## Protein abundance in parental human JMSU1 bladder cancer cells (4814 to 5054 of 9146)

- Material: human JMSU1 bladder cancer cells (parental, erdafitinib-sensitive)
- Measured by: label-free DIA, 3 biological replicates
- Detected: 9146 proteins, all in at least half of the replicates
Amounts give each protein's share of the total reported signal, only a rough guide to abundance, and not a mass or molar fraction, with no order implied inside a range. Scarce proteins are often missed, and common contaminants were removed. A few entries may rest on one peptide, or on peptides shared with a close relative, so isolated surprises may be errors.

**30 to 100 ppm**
AAK1 [Q2M2I8]; ABHD11 [Q8NFV4]; ACAD8 [Q9UKU7]; ACOX1 [Q15067]; ADGRE5 [P48960]; ADISSP [Q9GZN8]; AFTPH [Q6ULP2]; AGPS [O00116].
ALG12 [Q9BV10]; ANAPC7 [Q9UJX3]; ANKMY2 [Q8IV38]; ANKRD27 [Q96NW4]; ANP32B [Q92688]; AP1B1 [Q10567]; APPL2 [Q8NEU8]; ARHGAP35 [Q9NRY4].
ARHGEF7 [Q14155]; ARMC5 [Q96C12]; ATG2B [Q96BY7]; BAG3 [O95817]; BOLA1 [Q9Y3E2]; C2orf68 [Q2NKX9]; CAB39L [Q9H9S4]; CACHD1 [Q5VU97].
CACNA2D1 [P54289]; CAMLG [P49069]; CASKIN2 [Q8WXE0]; CBX1 [P83916]; CBX4 [O00257]; CDC27 [P30260]; CDK13 [Q14004]; CEP120 [Q8N960].
CEP170B [Q9Y4F5]; CHCHD1 [Q96BP2]; CHKB [Q9Y259]; CIAO2B [Q9Y3D0]; CIR1 [Q86X95]; CMAS [Q8NFW8]; CNTROB [Q8N137]; COG2 [Q14746].
COL13A1 [Q5TAT6]; COX15 [Q7KZN9]; COX5A [P20674]; CRAT [P43155]; CRTC2 [Q53ET0]; CSNK1E [P49674]; CTDP1 [Q9Y5B0]; CUSTOS [Q96C57].
CWC22 [Q9HCG8]; CYP2U1 [Q7Z449]; DAB2IP [Q5VWQ8]; DCAKD [Q8WVC6]; DCTN5 [Q9BTE1]; DDX60L [Q5H9U9]; DFFB [O76075]; DHRS1 [Q96LJ7].
DIAPH3 [Q9NSV4]; DLC1 [Q96QB1]; DNAJC2 [Q99543]; DPYSL3 [Q14195]; DUS1L [Q6P1R4]; DUSP11 [O75319]; DVL3 [Q92997]; ECI1 [P42126].
ECI2 [O75521]; EIF1B [O60739]; ELOA [Q14241]; EMC4 [Q5J8M3]; ENG [P17813]; ENGASE [Q8NFI3]; ERBB3 [P21860]; ETS1 [P14921].
FAM193A [P78312]; FAM204A [Q9H8W3]; FAR2 [Q96K12]; FBN1 [P35555]; FBRS [Q9HAH7]; FIP1L1 [Q6UN15]; GAB1 [Q13480]; GAB2 [Q9UQC2].
GEMIN4 [P57678]; GFRA1 [P56159]; GLCE [O94923]; GLYR1 [Q49A26]; GPSM2 [P81274]; GRK2 [P25098]; GSTO2 [Q9H4Y5]; GTF2F1 [P35269].
GTPBP6 [O43824]; HPS3 [Q969F9]; HPS5 [Q9UPZ3]; HRH1 [P35367]; HSD17B11 [Q8NBQ5]; IFI16 [Q16666]; INPP5F [Q9Y2H2]; JMJD4 [Q9H9V9].
KANSL3 [Q9P2N6]; KATNAL1 [Q9BW62]; KBTBD7 [Q8WVZ9]; KMT5B [Q4FZB7]; LGALS3BP [Q08380]; LIN54 [Q6MZP7]; LPP [Q93052]; LRP6 [O75581].
LY6K [Q17RY6]; LZIC [Q8WZA0]; MAGED2 [Q9UNF1]; MAP2K1 [Q02750]; MAP3K4 [Q9Y6R4]; MAPDA [Q6DHV7]; MED22 [Q15528]; METTL13 [Q8N6R0].
MFSD1 [Q9H3U5]; MIA2 [Q96PC5]; MIER1 [Q8N108]; MIX23 [Q4VC31]; MOB3A [Q96BX8]; MRPL57 [Q9BQC6]; MRPS26 [Q9BYN8]; MRPS31 [Q92665].
MRPS7 [Q9Y2R9]; MTHFR [P42898]; MYC [P01106]; MYDGF [Q969H8]; N4BP1 [O75113]; NCOA6 [Q14686]; NDUFA5 [Q16718]; NDUFS6 [O75380].
NEPRO [Q6NW34]; NOB1 [Q9ULX3]; NOC4L [Q9BVI4]; NOP53 [Q9NZM5]; NOVA1 [P51513]; NPHP4 [O75161]; NR2F2 [P24468]; NT5C [Q8TCD5].
NT5DC3 [Q86UY8]; NTMT1 [Q9BV86]; NUDCD3 [Q8IVD9]; NUP43 [Q8NFH3]; OTUD4 [Q01804]; P4HTM [Q9NXG6]; PDK3 [Q15120]; PDLIM7 [Q9NR12].
PHF10 [Q8WUB8]; PHKA2 [P46019]; PIP5K1C [O60331]; PIR [O00625]; PLCB2 [Q00722]; PLEKHA1 [Q9HB21]; PMS2 [P54278]; POLH [Q9Y253].
PPIL1 [Q9Y3C6]; PPP1R3D [O95685]; PPP3CC [P48454]; PPP3R1 [P63098]; PREX1 [Q8TCU6]; PRORP [O15091]; PRSS21 [Q9Y6M0]; PSTPIP2 [Q9H939].
PTER [Q96BW5]; RAB3GAP2 [Q9H2M9]; RAD51C [O43502]; RAD51D [O75771]; RALBP1 [Q15311]; RBM3 [P98179]; RC3H1 [Q5TC82]; REV1 [Q9UBZ9].
RNF135 [Q8IUD6]; RNF181 [Q9P0P0]; RPF1 [Q9H9Y2]; RPS27L [Q71UM5]; RRAGC [Q9HB90]; RRP15 [Q9Y3B9]; RTN4IP1 [Q8WWV3]; RUNX1 [Q01196].
SEL1L [Q9UBV2]; SH3BP4 [Q9P0V3]; SHARPIN [Q9H0F6]; SIGIRR [Q6IA17]; SKA1 [Q96BD8]; SLC25A10 [Q9UBX3]; SLC25A22 [Q9H936]; SLC30A5 [Q8TAD4].
SLC6A6 [P31641]; SMN1 [Q16637]; SMPD2 [O60906]; SNAPC2 [Q13487]; SOAT1 [P35610]; SRPRA [P08240]; SSR3 [Q9UNL2]; STAM2 [O75886].
STIM1 [Q13586]; STK16 [O75716]; SYT11 [Q9BT88]; TAF1 [P21675]; TAP1 [Q03518]; TBC1D12 [O60347]; TBC1D13 [Q9NVG8]; TBC1D31 [Q96DN5].
TBCE [Q15813]; TES [Q9UGI8]; TFAP2A [P05549]; TGFB1 [P01137]; THNSL1 [Q8IYQ7]; THTPA [Q9BU02]; TIMP1 [P01033]; TIPIN [Q9BVW5].
TMX2 [Q9Y320]; TMX4 [Q9H1E5]; TNFAIP3 [P21580]; TOMM40 [O96008]; TOR1B [O14657]; TRAK2 [O60296]; TRPM7 [Q96QT4]; TRUB1 [Q8WWH5].
TXNRD2 [Q9NNW7]; UBA7 [P41226]; UBE2A [P49459]; UBE2Z [Q9H832]; UBE3C [Q15386]; UNC13B [O14795]; USP22 [Q9UPT9]; USP34 [Q70CQ2].
USP46 [P62068]; VKORC1L1 [Q8N0U8]; VPS11 [Q9H270]; VPS25 [Q9BRG1]; VPS26C [O14972]; WARS2 [Q9UGM6]; WRAP73 [Q9P2S5]; XPO5 [Q9HAV4].
YIPF6 [Q96EC8]; ZC3H13 [Q5T200]; ZDHHC12 [Q96GR4]; ZFAND6 [Q6FIF0]; ZHX3 [Q9H4I2]; ZNF236 [Q9UL36]; ZNF462 [Q96JM2]; ZNF574 [Q6ZN55].
ZRANB3 [Q5FWF4].